Title: Plasmodium falciparum PF3D7_0731200 – Uncharacterized protein

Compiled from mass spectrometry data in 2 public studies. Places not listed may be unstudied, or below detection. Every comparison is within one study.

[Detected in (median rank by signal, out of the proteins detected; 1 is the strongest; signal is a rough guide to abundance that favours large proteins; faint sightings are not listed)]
asexual blood stage (Plasmodium falciparum with Homo sapiens)	no. 2400 of 5900 (1 study)

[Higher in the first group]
Plasmodium falciparum IGP2 gametocytes in cultured human red blood cells; DPL deletion vs wild type, day 6: 2.3× (n=4)
Plasmodium falciparum IGP2 gametocytes in cultured human red blood cells; DPL deletion vs wild type, day 9: 2.2× (n=4)